Glycine max LOC100793356 (GDP-L-fucose synthase)

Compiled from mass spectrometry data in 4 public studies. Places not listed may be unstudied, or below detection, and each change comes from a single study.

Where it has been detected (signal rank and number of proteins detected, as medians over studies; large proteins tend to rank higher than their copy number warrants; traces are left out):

root — no. 990 of 5500 (1 study)
leaf — no. 1300 of 4500 (2 studies, 1200 to 1400)
alternative protein food — no. 1300 of 4300 (1 study)